Title: Sus scrofa UBAP1 Ubiquitin associated protein 1 [A0A4X1UT68]

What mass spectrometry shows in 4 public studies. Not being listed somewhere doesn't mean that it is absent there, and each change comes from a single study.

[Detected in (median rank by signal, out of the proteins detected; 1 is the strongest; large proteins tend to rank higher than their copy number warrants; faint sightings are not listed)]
- endometrium  #3000 of 5100 (1 study)
- pancreatic ductal organoids  #4800 of 8300 (1 study)
- anterior pituitary cells  #4500 of 6400 (1 study)

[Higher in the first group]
- 6 months vs 0 months old, large-body Lijiang pigs — longissimus dorsi muscle of large-body Lijiang pigs — 1.6x (n=3)